Title: Intracellular metabolites in a Staphylococcus aureus UAMS-1 ccpA mutant versus wild type at 3 h

CcpA is the catabolite control protein that represses alternative carbon and amino acid pathways in Staphylococcus aureus while glucose is being consumed. A ccpA insertion mutant of strain UAMS-1 was compared with its wild-type parent after 3 h of growth in tryptic soy broth with glucose. Polar metabolites in quenched cell extracts were quantified by targeted LC-MS/MS.

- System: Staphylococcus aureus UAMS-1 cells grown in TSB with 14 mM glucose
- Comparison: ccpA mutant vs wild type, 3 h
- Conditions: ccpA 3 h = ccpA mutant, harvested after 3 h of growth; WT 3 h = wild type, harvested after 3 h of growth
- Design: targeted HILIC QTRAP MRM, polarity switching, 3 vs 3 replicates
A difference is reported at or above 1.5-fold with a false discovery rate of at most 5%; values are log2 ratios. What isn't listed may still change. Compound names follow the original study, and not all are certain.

Of 110 compounds tested, 14 were higher and 9 lower in “ccpA 3 h” than in “WT 3 h”.

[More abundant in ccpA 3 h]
- Ornithine: +2.7, 3/3 agree
- Glucosamine 6-phosphate: +1.4, 3/3 agree
- Sedoheptulose 7-phosphate: +1.4, 3/3 agree
- Citrulline: +1.3, 3/3 agree
- Fructose 6-phosphate: +1.2, 3/3 agree
- Glucose 6-phosphate: +1.2, 3/3 agree
- GMP: +0.9, 3/3 agree
- Ribulose 5-phosphate: +0.8, 3/3 agree
- Malic acid: +0.8, 3/3 agree
- Ribose 5-phosphate: +0.8, 3/3 agree
- Glycine: +0.8, 3/3 agree
- Arabinose 5-phosphate: +0.7, 3/3 agree
- dCDP: +0.7, 3/3 agree
- NADP+: +0.7, 3/3 agree

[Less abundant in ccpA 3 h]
- Thiamine: -2.3, 3/3 agree
- AICAR: -1.8, 3/3 agree
- Acetyl-dephospho-CoA: -1.8, 3/3 agree
- Cysteine: -1.5, 3/3 agree
- Serine: -1.2, 3/3 agree
- Oxalic acid: -1.2, 3/3 agree
- Phenylpyruvic acid: -0.9, 3/3 agree
- Aspartic acid: -0.8, 3/3 agree
- D-Alanyl-D-alanine: -0.7, 3/3 agree

Ornithine, an intermediate of arginine synthesis, rises most strongly, and citrulline is also higher, consistent with CcpA repressing the route from proline to arginine. Hexose phosphates (glucose 6-phosphate, fructose 6-phosphate, glucosamine 6-phosphate) and pentose phosphate pathway intermediates including sedoheptulose 7-phosphate are also higher. Thiamine, AICAR and serine are lower.